Cell-surface glycoproteins of human RPMI-8226 myeloma cells carrying a non-targeting CRISPRi guide (rows 1–264 of 2383)

RPMI-8226 is a widely used human multiple myeloma cell line with high levels of CD38, the target of the antibody drugs daratumumab and isatuximab. The cells here express dCas9-KRAB for CRISPR interference together with a non-targeting guide RNA, so they act as a control. Surface glycoproteins were biotinylated through their N-linked sugars, pulled down on neutravidin beads and identified by label-free mass spectrometry.

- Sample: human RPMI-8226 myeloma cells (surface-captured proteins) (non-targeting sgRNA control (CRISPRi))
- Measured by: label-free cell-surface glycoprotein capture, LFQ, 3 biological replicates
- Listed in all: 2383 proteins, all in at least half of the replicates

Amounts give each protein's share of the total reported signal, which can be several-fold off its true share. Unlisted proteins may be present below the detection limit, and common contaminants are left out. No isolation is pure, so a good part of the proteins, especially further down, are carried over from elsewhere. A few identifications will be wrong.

SLC3A2 (Amino acid transporter heavy chain SLC3A2): 5.9%, annotated in: apical cell membrane and cell membrane; ICAM1 (Intercellular adhesion molecule 1): 2.3%, annotated in: membrane; ATP5F1A (ATP synthase F(1) complex subunit alpha, mitochondrial): 1.7%, annotated in: mitochondrion and cell membrane; TUBA1B (Tubulin alpha-1B chain): 1.5%, annotated in: cytoplasm and cytoskeleton; HLA-A (HLA class I histocompatibility antigen, A alpha chain): 1.5%, annotated in: cell membrane and endoplasmic reticulum; HSPA5 (Endoplasmic reticulum chaperone BiP): 1.5%, annotated in: endoplasmic reticulum and melanosome; TUBB4B (Tubulin beta-4B chain): 1.4%, annotated in: cytoplasm and cytoskeleton; ATP1B3 (Sodium/potassium-transporting ATPase subunit beta-3): 1.4%, annotated in: apical cell membrane and basolateral cell membrane; HSP90B1 (Endoplasmin): 1.3%, annotated in: endoplasmic reticulum and sarcoplasmic reticulum lumen; ATP1A1 (Sodium/potassium-transporting ATPase subunit alpha-1): 1.3%, annotated in: cell membrane and basolateral cell membrane; EEF1A1/EEF1A1P5 (Elongation factor 1-alpha 1): 1.3%, annotated in: cytoplasm and nucleus; TXNDC5 (Thioredoxin domain-containing protein 5): 1.3%, annotated in: endoplasmic reticulum; CYBB (NADPH oxidase 2): 1.2%, annotated in: cell membrane.
SLC25A5 (ADP/ATP translocase 2): 1.2%, annotated in: mitochondrion and membrane; HLA-B (HLA class I histocompatibility antigen, B alpha chain): 1%, annotated in: cell membrane and endoplasmic reticulum; PDIA3 (Protein disulfide-isomerase A3): 1%, annotated in: endoplasmic reticulum and melanosome; RPN1 (Dolichyl-diphosphooligosaccharide--protein glycosyltransferase subunit 1): 0.98%, annotated in: endoplasmic reticulum and melanosome; CD38 (ADP-ribosyl cyclase/cyclic ADP-ribose hydrolase 1): 0.89%, annotated in: cell surface and membrane; BSG (Basigin): 0.77%, annotated in: melanosome and cell membrane; ACTG1 (Actin, cytoplasmic 2): 0.77%, annotated in: cytoplasm and cytoskeleton; SLC1A5 (Neutral amino acid transporter B(0)): 0.73%, annotated in: cell membrane and melanosome; SLC7A5 (Large neutral amino acids transporter small subunit 1): 0.72%, annotated in: apical cell membrane and cell membrane; GANAB (Neutral alpha-glucosidase AB): 0.67%, annotated in: endoplasmic reticulum and Golgi; GGT1/GGT3P/GGT2P (Glutathione hydrolase 1 proenzyme): 0.66%, annotated in: cell membrane; HYOU1 (Hypoxia up-regulated protein 1): 0.66%, annotated in: endoplasmic reticulum; HSPD1 (60 kDa heat shock protein, mitochondrial): 0.64%, annotated in: mitochondrion.
TFRC (Transferrin receptor protein 1): 0.63%, annotated in: cell membrane and melanosome; ATP5F1B (ATP synthase F(1) complex subunit beta, mitochondrial): 0.61%, annotated in: mitochondrion; SLC1A4 (Neutral amino acid transporter A): 0.6%, annotated in: membrane and melanosome; HSP90AB1 (Heat shock protein HSP 90-beta): 0.6%, annotated in: cytoplasm and melanosome; B2M (Beta-2-microglobulin): 0.6%, annotated in: secreted and cell surface; CANX (Calnexin): 0.57%, annotated in: endoplasmic reticulum and mitochondrion; RPS3 (Small ribosomal subunit protein uS3): 0.57%, annotated in: cytoplasm and nucleus; ICAM3 (Intercellular adhesion molecule 3): 0.54%, annotated in: membrane; TUFM (Elongation factor Tu, mitochondrial): 0.48%, annotated in: mitochondrion; ASS1 (Argininosuccinate synthase): 0.46%, annotated in: cytoplasm and cytosol; UQCRC2 (Cytochrome b-c1 complex subunit 2, mitochondrial): 0.46%, annotated in: mitochondrion; P2RX7 (P2X purinoceptor 7): 0.45%, annotated in: cell membrane; CD47 (Leukocyte surface antigen CD47): 0.44%, annotated in: cell membrane.
UBA52/RPS27A/UBB/… (Ubiquitin-ribosomal protein eL40 fusion protein): 0.41%, annotated in: cytoplasm and nucleus; MYH9 (Myosin-9): 0.41%, annotated in: cytoplasm and cytoskeleton; TUBB (Tubulin beta chain): 0.37%, annotated in: cytoplasm and cytoskeleton; P4HB (Protein disulfide-isomerase): 0.36%, annotated in: endoplasmic reticulum and melanosome; STT3A (Dolichyl-diphosphooligosaccharide--protein glycosyltransferase subunit STT3A): 0.35%, annotated in: endoplasmic reticulum; PRDX4 (Peroxiredoxin-4): 0.35%, annotated in: cytoplasm and endoplasmic reticulum; PHB1 (Prohibitin 1): 0.35%, annotated in: mitochondrion and nucleus; PKM (Pyruvate kinase PKM): 0.35%, annotated in: cytoplasm and nucleus; PRKDC (DNA-dependent protein kinase catalytic subunit): 0.33%, annotated in: nucleus and nucleolus; GOT2 (Aspartate aminotransferase, mitochondrial): 0.32%, annotated in: mitochondrion and cell membrane; RAN (GTP-binding nuclear protein Ran): 0.32%, annotated in: nucleus and cytoplasm; HLA-DRA (HLA class II histocompatibility antigen, DR alpha chain): 0.32%, annotated in: cell membrane and endoplasmic reticulum; PCCA (Propionyl-CoA carboxylase alpha chain, mitochondrial): 0.31%, annotated in: mitochondrion.
PARP1 (Poly [ADP-ribose] polymerase 1): 0.31%, annotated in: chromosome and nucleus; BST2 (Bone marrow stromal antigen 2): 0.31%, annotated in: Golgi and cell membrane; VIM (Vimentin): 0.3%, annotated in: cytoplasm and cytoskeleton; RPS9 (Small ribosomal subunit protein uS4): 0.3%, annotated in: cytoplasm and nucleus; SMPDL3B (Acid sphingomyelinase-like phosphodiesterase 3b): 0.3%, annotated in: secreted and cell membrane; PHB2 (Prohibitin-2): 0.3%, annotated in: mitochondrion and cytoplasm; LMAN1 (Protein ERGIC-53): 0.3%, annotated in: endoplasmic reticulum and Golgi; SLC38A5 (Sodium-coupled neutral amino acid transporter 5): 0.29%, annotated in: cell membrane; NAMPT (Nicotinamide phosphoribosyltransferase): 0.29%, annotated in: nucleus and cytoplasm; MAN2A1 (Alpha-mannosidase 2): 0.29%, annotated in: Golgi; RPN2 (Dolichyl-diphosphooligosaccharide--protein glycosyltransferase subunit 2): 0.28%, annotated in: endoplasmic reticulum; RPS2 (Small ribosomal subunit protein uS5): 0.27%, annotated in: cytoplasm and nucleus; IMMT (MICOS complex subunit MIC60): 0.27%, annotated in: mitochondrion.
RPS3A (Small ribosomal subunit protein eS1): 0.27%, annotated in: cytoplasm and nucleus; RPL4 (Large ribosomal subunit protein uL4): 0.26%, annotated in: cytoplasm; HLA-DRB1 (HLA class II histocompatibility antigen, DRB1 beta chain): 0.26%, annotated in: cell membrane and endoplasmic reticulum; ATP5F1C (ATP synthase F(1) complex subunit gamma, mitochondrial): 0.26%, annotated in: mitochondrion; SLC25A3 (Solute carrier family 25 member 3): 0.25%, annotated in: mitochondrion; HSPA8 (Heat shock cognate 71 kDa protein): 0.25%, annotated in: cytoplasm and melanosome; ABCC4 (ATP-binding cassette sub-family C member 4): 0.25%, annotated in: basolateral cell membrane and apical cell membrane; GLUD1/GLUD2 (Glutamate dehydrogenase 1, mitochondrial): 0.25%, annotated in: mitochondrion and endoplasmic reticulum; SDC1 (Syndecan-1): 0.24%, annotated in: membrane and secreted; ABCC1 (Multidrug resistance-associated protein 1): 0.24%, annotated in: cell membrane and basolateral cell membrane; HNRNPU (Heterogeneous nuclear ribonucleoprotein U): 0.24%, annotated in: nucleus and chromosome; DDOST (Dolichyl-diphosphooligosaccharide--protein glycosyltransferase 48 kDa subunit): 0.24%, annotated in: endoplasmic reticulum; STOM (Stomatin): 0.24%, annotated in: cell membrane and cytoplasm.
TRAP1 (Heat shock protein 75 kDa, mitochondrial): 0.23%, annotated in: mitochondrion; EPRS1 (Bifunctional glutamate/proline--tRNA ligase): 0.23%, annotated in: cytoplasm and cytosol; NOMO3/NOMO2 (BOS complex subunit NOMO3): 0.22%, annotated in: endoplasmic reticulum; SSR1 (Translocon-associated protein subunit alpha): 0.22%, annotated in: endoplasmic reticulum; LRPPRC (Leucine-rich PPR motif-containing protein, mitochondrial): 0.22%, annotated in: mitochondrion and nucleus; PCCB (Propionyl-CoA carboxylase beta chain, mitochondrial): 0.22%, annotated in: mitochondrion; SLC29A1 (Equilibrative nucleoside transporter 1): 0.22%, annotated in: basolateral cell membrane and apical cell membrane; SELPLG (P-selectin glycoprotein ligand 1): 0.21%, annotated in: membrane; CYBA (Cytochrome b-245 light chain): 0.21%, annotated in: cell membrane; HLA-C (HLA class I histocompatibility antigen, C alpha chain): 0.2%, annotated in: cell membrane and endoplasmic reticulum; LMAN2 (Vesicular integral-membrane protein VIP36): 0.2%, annotated in: endoplasmic reticulum and Golgi; ST14 (Suppressor of tumorigenicity 14 protein): 0.2%, annotated in: membrane; COX5A (Cytochrome c oxidase subunit 5A, mitochondrial): 0.2%, annotated in: mitochondrion.
MT-CO2 (Cytochrome c oxidase subunit 2): 0.2%, annotated in: mitochondrion; LBR (Delta(14)-sterol reductase LBR): 0.19%, annotated in: nucleus and endoplasmic reticulum; MCM7 (DNA replication licensing factor MCM7): 0.19%, annotated in: nucleus and chromosome; DYNC1H1 (Cytoplasmic dynein 1 heavy chain 1): 0.19%, annotated in: cytoplasm and cytoskeleton; TECR (Very-long-chain enoyl-CoA reductase): 0.19%, annotated in: endoplasmic reticulum; RPS16 (Small ribosomal subunit protein uS9): 0.18%, annotated in: cytoplasm and nucleus; RPL13 (Large ribosomal subunit protein eL13): 0.18%, annotated in: cytoplasm; CD74 (HLA class II histocompatibility antigen gamma chain): 0.18%, annotated in: cell membrane and endoplasmic reticulum; CD109 (CD109 antigen): 0.18%, annotated in: cell membrane; ADGRE5 (Adhesion G protein-coupled receptor E5): 0.17%, annotated in: cell membrane and secreted; HSPE1 (10 kDa heat shock protein, mitochondrial): 0.17%, annotated in: mitochondrion; CALR (Calreticulin): 0.17%, annotated in: endoplasmic reticulum and cytoplasm; RPS11 (Small ribosomal subunit protein uS17): 0.17%, annotated in: cytoplasm and nucleus.
SCARB1 (Scavenger receptor class B member 1): 0.17%, annotated in: cell membrane and membrane; NPM1 (Nucleophosmin): 0.17%, annotated in: nucleus and nucleolus; ECH1 (Delta(3,5)-Delta(2,4)-dienoyl-CoA isomerase, mitochondrial): 0.16%, annotated in: mitochondrion and peroxisome; RACK1 (Small ribosomal subunit protein RACK1): 0.16%, annotated in: cell membrane and cytoplasm; PPIB (Peptidyl-prolyl cis-trans isomerase B): 0.16%, annotated in: virion and endoplasmic reticulum; DNM2 (Dynamin-2): 0.16%, annotated in: cytoplasm and cytoskeleton; RPL11 (Large ribosomal subunit protein uL5): 0.16%, annotated in: nucleus and nucleolus; SLC25A6 (ADP/ATP translocase 3): 0.16%, annotated in: mitochondrion and membrane; COX4I1 (Cytochrome c oxidase subunit 4 isoform 1, mitochondrial): 0.16%, annotated in: mitochondrion; ITGB7 (Integrin beta-7): 0.16%, annotated in: cell membrane; COPG1 (Coatomer subunit gamma-1): 0.15%, annotated in: cytoplasm and Golgi; SEC61A1 (Protein transport protein Sec61 subunit alpha isoform 1): 0.15%, annotated in: endoplasmic reticulum; SLC43A3 (Equilibrative nucleobase transporter 1): 0.15%, annotated in: basolateral cell membrane.
HSPA9 (Stress-70 protein, mitochondrial): 0.15%, annotated in: mitochondrion and nucleus; CYC1 (Cytochrome c1, heme protein, mitochondrial): 0.15%, annotated in: mitochondrion; SSR4 (Translocon-associated protein subunit delta): 0.15%, annotated in: endoplasmic reticulum; H3C15 (Histone H3.2): 0.15%, annotated in: nucleus and chromosome; NUCB1 (Nucleobindin-1): 0.15%, annotated in: Golgi and cytoplasm; F11R (Junctional adhesion molecule A): 0.15%, annotated in: cell junction and tight junction; MDH2 (Malate dehydrogenase, mitochondrial): 0.15%, annotated in: mitochondrion; H2BC21/H2BC3/H2BC17/… (Histone H2B type 2-E): 0.14%, annotated in: nucleus and chromosome; MPZL1 (Myelin protein zero-like protein 1): 0.14%, annotated in: membrane; VDAC2 (Non-selective voltage-gated ion channel VDAC2): 0.14%, annotated in: mitochondrion and membrane; ATP5MG (ATP synthase F(0) complex subunit g, mitochondrial): 0.14%, annotated in: mitochondrion; CLTC (Clathrin heavy chain 1): 0.14%, annotated in: cytoplasmic vesicle membrane and membrane; ERAP1 (Endoplasmic reticulum aminopeptidase 1): 0.14%, annotated in: endoplasmic reticulum.
NOP56 (Nucleolar protein 56): 0.13%, annotated in: nucleus and nucleolus; EEF2 (Elongation factor 2): 0.13%, annotated in: cytoplasm and nucleus; ACAT1 (Acetyl-CoA acetyltransferase, mitochondrial): 0.13%, annotated in: mitochondrion; FH (Fumarate hydratase, mitochondrial): 0.13%, annotated in: mitochondrion and cytoplasm; PRKCSH (Glucosidase 2 subunit beta): 0.13%, annotated in: endoplasmic reticulum; RPLP2 (Large ribosomal subunit protein P2): 0.13%; RPS15A (Small ribosomal subunit protein uS8): 0.12%, annotated in: cytoplasm and nucleus; RPS14 (Small ribosomal subunit protein uS11): 0.12%, annotated in: cytoplasm and nucleus; CCDC47 (PAT complex subunit CCDC47): 0.12%, annotated in: endoplasmic reticulum and rough endoplasmic reticulum membrane; RPLP0/RPLP0P6 (Large ribosomal subunit protein uL10): 0.12%, annotated in: nucleus and cytoplasm; RPL9 (Large ribosomal subunit protein uL6): 0.12%, annotated in: cytoplasm; HSP90AA1 (Heat shock protein HSP 90-alpha): 0.12%, annotated in: nucleus and cytoplasm; CD99 (CD99 antigen): 0.12%, annotated in: membrane.
VARS1 (Valine--tRNA ligase): 0.12%; DAG1 (Dystroglycan 1): 0.12%, annotated in: secreted and extracellular space; EEF1G (Elongation factor 1-gamma): 0.12%; RPL17 (Large ribosomal subunit protein uL22): 0.12%, annotated in: cytoplasm; ENO1 (Alpha-enolase): 0.12%, annotated in: cytoplasm and cell membrane; SLC7A1 (High affinity cationic amino acid transporter 1): 0.12%, annotated in: cell membrane; IGSF8 (Immunoglobulin superfamily member 8): 0.11%, annotated in: cell membrane; FBL (rRNA 2'-O-methyltransferase fibrillarin): 0.11%, annotated in: nucleus and nucleolus; H2AC14/H2AC12/H2AJ/… (Histone H2A type 1-J): 0.11%, annotated in: nucleus and chromosome; CD28 (T-cell-specific surface glycoprotein CD28): 0.11%, annotated in: cell membrane and cell surface; TMED10 (Transmembrane emp24 domain-containing protein 10): 0.11%, annotated in: endoplasmic reticulum and Golgi; COPB1 (Coatomer subunit beta): 0.11%, annotated in: cytoplasm and Golgi; COPA (Coatomer subunit alpha): 0.11%, annotated in: cytoplasm and Golgi.
HSPB1 (Heat shock protein beta-1): 0.11%, annotated in: cytoplasm and nucleus; STT3B (Dolichyl-diphosphooligosaccharide--protein glycosyltransferase subunit STT3B): 0.11%, annotated in: endoplasmic reticulum; CAND1 (Cullin-associated NEDD8-dissociated protein 1): 0.11%, annotated in: cytoplasm and nucleus; FASN (Fatty acid synthase): 0.11%, annotated in: cytoplasm and melanosome; ATP2A2 (Sarcoplasmic/endoplasmic reticulum calcium ATPase 2): 0.11%, annotated in: endoplasmic reticulum and sarcoplasmic reticulum membrane; UQCRC1 (Cytochrome b-c1 complex subunit 1, mitochondrial): 0.11%, annotated in: mitochondrion; RPL23 (Large ribosomal subunit protein uL14): 0.11%, annotated in: cytoplasm; RPL21 (Large ribosomal subunit protein eL21): 0.11%, annotated in: cytoplasm and cytosol; SLC38A1 (Sodium-coupled neutral amino acid symporter 1): 0.11%, annotated in: cell membrane; CADM1 (Cell adhesion molecule 1): 0.11%, annotated in: cell membrane and synapse; ICAM2 (Intercellular adhesion molecule 2): 0.11%, annotated in: membrane and cell projection; SHMT2 (Serine hydroxymethyltransferase, mitochondrial): 0.1%, annotated in: mitochondrion and cytoplasm; SEMA4A (Semaphorin-4A): 0.1%, annotated in: cell membrane.
LRRC8D (Volume-regulated anion channel subunit LRRC8D): 0.1%, annotated in: cell membrane and endoplasmic reticulum; SLC38A2 (Sodium-coupled neutral amino acid symporter 2): 0.1%, annotated in: cell membrane; RPL28 (Large ribosomal subunit protein eL28): 0.1%, annotated in: cytoplasm; PDIA6 (Protein disulfide-isomerase A6): 0.1%, annotated in: endoplasmic reticulum and cell membrane; EVI2B (Protein EVI2B): 0.1%, annotated in: membrane; LNPEP (Leucyl-cystinyl aminopeptidase): 0.099%, annotated in: cell membrane and secreted; DLAT (Dihydrolipoyllysine-residue acetyltransferase component of pyruvate dehydrogenase complex, mitochondrial): 0.096%, annotated in: mitochondrion; CALU (Calumenin): 0.096%, annotated in: endoplasmic reticulum and Golgi; IARS1 (Isoleucine--tRNA ligase, cytoplasmic): 0.096%, annotated in: cytoplasm and cytosol; GCN1 (Stalled ribosome sensor GCN1): 0.096%, annotated in: cytoplasm; DNAJB11 (DnaJ homolog subfamily B member 11): 0.096%, annotated in: endoplasmic reticulum; SLC30A1 (Proton-coupled zinc antiporter SLC30A1): 0.095%, annotated in: cell membrane and basolateral cell membrane; SLC2A5 (Solute carrier family 2, facilitated glucose transporter member 5): 0.094%, annotated in: apical cell membrane and cell membrane.
GAPDH (Glyceraldehyde-3-phosphate dehydrogenase): 0.093%, annotated in: cytoplasm and cytosol; RPL7 (Large ribosomal subunit protein uL30): 0.093%, annotated in: cytoplasm; RPS23 (Small ribosomal subunit protein uS12): 0.093%, annotated in: cytoplasm and cytosol; FAM234A (Protein FAM234A): 0.093%, annotated in: membrane; NNT (NAD(P) transhydrogenase, mitochondrial): 0.092%, annotated in: mitochondrion; NDUFS1 (NADH-ubiquinone oxidoreductase 75 kDa subunit, mitochondrial): 0.091%, annotated in: mitochondrion; EPHB2 (Ephrin type-B receptor 2): 0.091%, annotated in: cell membrane and cell projection; PHGDH (D-3-phosphoglycerate dehydrogenase): 0.091%; ERAP2 (Endoplasmic reticulum aminopeptidase 2): 0.09%, annotated in: endoplasmic reticulum; NOP58 (Nucleolar protein 58): 0.09%, annotated in: nucleus and nucleolus; SLC25A20 (Mitochondrial carnitine/acylcarnitine carrier protein): 0.088%, annotated in: mitochondrion; TMED7 (Transmembrane emp24 domain-containing protein 7): 0.088%, annotated in: endoplasmic reticulum and Golgi; HNRNPH1 (Heterogeneous nuclear ribonucleoprotein H): 0.087%, annotated in: nucleus and nucleoplasm.
MARS1 (Methionine--tRNA ligase, cytoplasmic): 0.087%, annotated in: cytoplasm and cytosol; ACO2 (Aconitate hydratase, mitochondrial): 0.086%, annotated in: mitochondrion; PDIA4 (Protein disulfide-isomerase A4): 0.086%, annotated in: endoplasmic reticulum and melanosome; TMC6 (Transmembrane channel-like protein 6): 0.086%, annotated in: endoplasmic reticulum and Golgi; RPL13A (Large ribosomal subunit protein uL13): 0.086%, annotated in: cytoplasm; LONP1 (Lon protease homolog, mitochondrial): 0.086%, annotated in: mitochondrion; RPL24 (Large ribosomal subunit protein eL24): 0.085%, annotated in: cytoplasm; NCLN (BOS complex subunit NCLN): 0.085%, annotated in: endoplasmic reticulum; SLC4A2 (Anion exchange protein 2): 0.085%, annotated in: apical cell membrane and basolateral cell membrane; GOLIM4 (Golgi integral membrane protein 4): 0.083%, annotated in: Golgi and endosome membrane; HM13 (Signal peptide peptidase): 0.083%, annotated in: endoplasmic reticulum and membrane; LMNA (Prelamin-A/C): 0.082%, annotated in: nucleus and nucleoplasm; LAMP1 (Lysosome-associated membrane glycoprotein 1): 0.082%, annotated in: lysosome and endosome membrane.
NEO1 (Neogenin): 0.081%, annotated in: cell membrane; COX6C (Cytochrome c oxidase subunit 6C): 0.081%, annotated in: mitochondrion; CPT1A (Carnitine O-palmitoyltransferase 1, liver isoform): 0.081%, annotated in: mitochondrion; TMC8 (Transmembrane channel-like protein 8): 0.081%, annotated in: endoplasmic reticulum and Golgi; GLG1 (Golgi apparatus protein 1): 0.08%, annotated in: Golgi and cytoplasm; DKC1 (H/ACA ribonucleoprotein complex subunit DKC1): 0.08%, annotated in: nucleus and nucleolus; AHNAK (Neuroblast differentiation-associated protein AHNAK): 0.08%, annotated in: nucleus; CSE1L (Exportin-2): 0.08%, annotated in: cytoplasm and nucleus; NPTN (Neuroplastin): 0.079%, annotated in: cell membrane and postsynaptic density; RAC2 (Ras-related C3 botulinum toxin substrate 2): 0.079%, annotated in: cytoplasm; PLXNB2 (Plexin-B2): 0.079%, annotated in: cell membrane; ATAD3A (ATPase family AAA domain-containing protein 3A): 0.078%, annotated in: mitochondrion; DSG2 (Desmoglein-2): 0.078%, annotated in: cell membrane and cell junction.
DDX39A (ATP-dependent RNA helicase DDX39A): 0.078%, annotated in: nucleus and cytoplasm; SURF4 (Surfeit locus protein 4): 0.078%, annotated in: endoplasmic reticulum and Golgi; ARF1/ARF3 (ADP-ribosylation factor 1): 0.078%, annotated in: Golgi and synapse; FN1 (Fibronectin): 0.077%, annotated in: secreted and extracellular space; RPL10 (Large ribosomal subunit protein uL16): 0.077%, annotated in: cytoplasm; DPM1 (Dolichol-phosphate mannosyltransferase subunit 1): 0.076%, annotated in: endoplasmic reticulum; ARHGEF2 (Rho guanine nucleotide exchange factor 2): 0.076%, annotated in: cytoplasm and cytoskeleton; MFGE8 (Lactadherin): 0.076%, annotated in: membrane and secreted; PRPF8 (Pre-mRNA-processing-splicing factor 8): 0.075%, annotated in: nucleus; RPL7A (Large ribosomal subunit protein eL8): 0.074%, annotated in: cytoplasm; PFKL (ATP-dependent 6-phosphofructokinase, liver type): 0.074%, annotated in: cytoplasm; LY75 (Lymphocyte antigen 75): 0.074%, annotated in: membrane; RARS1 (Arginine--tRNA ligase, cytoplasmic): 0.073%, annotated in: cytoplasm and cytosol.
MCM6 (DNA replication licensing factor MCM6): 0.073%, annotated in: nucleus and chromosome; IFI16 (Gamma-interferon-inducible protein 16): 0.073%, annotated in: nucleus and cytoplasm; XPO1 (Exportin-1): 0.073%, annotated in: cytoplasm and nucleus; NDUFS3 (NADH dehydrogenase [ubiquinone] iron-sulfur protein 3, mitochondrial): 0.073%, annotated in: mitochondrion; IARS2 (Isoleucine--tRNA ligase, mitochondrial): 0.073%, annotated in: mitochondrion; RPL27A (Large ribosomal subunit protein uL15): 0.072%, annotated in: cytoplasm; C1QBP (Complement component 1 Q subcomponent-binding protein, mitochondrial): 0.072%, annotated in: mitochondrion and nucleus; CCT3 (T-complex protein 1 subunit gamma): 0.072%, annotated in: cytoplasm; TCIRG1 (V-type proton ATPase 116 kDa subunit a 3): 0.071%, annotated in: membrane; STOML2 (Stomatin-like protein 2, mitochondrial): 0.071%, annotated in: cell membrane and mitochondrion; SCARB2 (Lysosome membrane protein 2): 0.071%, annotated in: lysosome; RPS7 (Small ribosomal subunit protein eS7): 0.071%, annotated in: cytoplasm and cytoskeleton; CAD (Multifunctional protein CAD): 0.07%, annotated in: cytoplasm and nucleus.
HACD3 (Very-long-chain (3R)-3-hydroxyacyl-CoA dehydratase 3): 0.07%, annotated in: endoplasmic reticulum; SLC2A1 (Solute carrier family 2, facilitated glucose transporter member 1): 0.07%, annotated in: cell membrane and melanosome; PTPRA (Receptor-type tyrosine-protein phosphatase alpha): 0.07%, annotated in: cell membrane and cell junction; HADHA (Trifunctional enzyme subunit alpha, mitochondrial): 0.07%, annotated in: mitochondrion; MCM4 (DNA replication licensing factor MCM4): 0.07%, annotated in: nucleus and chromosome; EMC1 (ER membrane protein complex subunit 1): 0.069%, annotated in: endoplasmic reticulum; DARS1 (Aspartate--tRNA ligase, cytoplasmic): 0.068%, annotated in: cytoplasm and cytosol; NPEPPS (Puromycin-sensitive aminopeptidase): 0.068%, annotated in: cytoplasm and cytosol; FKBP2 (Peptidyl-prolyl cis-trans isomerase FKBP2): 0.068%, annotated in: endoplasmic reticulum; PLEC (Plectin): 0.067%, annotated in: cytoplasm and cytoskeleton; NDUFS2 (NADH dehydrogenase [ubiquinone] iron-sulfur protein 2, mitochondrial): 0.067%, annotated in: mitochondrion; SLC25A13 (Electrogenic aspartate/glutamate antiporter SLC25A13, mitochondrial): 0.067%, annotated in: mitochondrion; HLA-DPB1 (HLA class II histocompatibility antigen, DP beta 1 chain): 0.067%, annotated in: cell membrane and endoplasmic reticulum.
HSD17B4 (Peroxisomal multifunctional enzyme type 2): 0.067%, annotated in: peroxisome; SLC25A10 (Mitochondrial dicarboxylate carrier): 0.066%, annotated in: mitochondrion; PPIA (Peptidyl-prolyl cis-trans isomerase A): 0.066%, annotated in: cytoplasm and secreted; RPL26 (Large ribosomal subunit protein uL24): 0.065%, annotated in: cytoplasm.

SLC3A2, ICAM1, the Na+/K+-ATPase, HLA class I chains, basigin, transferrin receptor and CD38 rank among the top surface proteins. Other surface proteins near the top include NADPH oxidase 2 (CYBB), P2X7 and CD47. ER chaperones, tubulins and mitochondrial proteins also appear high, which reflects intracellular carry-over into the surface capture.